AQR, RNA helicase aquarius in Sus scrofa

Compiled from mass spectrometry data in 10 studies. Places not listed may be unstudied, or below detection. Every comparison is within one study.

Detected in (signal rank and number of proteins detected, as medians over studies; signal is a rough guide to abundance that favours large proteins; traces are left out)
granulosa cells  no. 940 of 3100 (1 study)
endometrium  no. 1600 of 5100 (1 study)
anterior pituitary cells  no. 2600 of 6400 (1 study)
cecum  no. 2100 of 3500 (1 study)
pancreas  no. 3000 of 6500 (2 studies, 2900 to 3100)
pancreatic ductal organoids  no. 3600 of 8300 (1 study)
lung  no. 3800 of 6100 (1 study)
liver  no. 3700 of 5600 (1 study)

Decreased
6 months vs 0 months old, small-body Lijiang pigs [longissimus dorsi muscle of small-body Lijiang pigs]: 3-fold (n=3)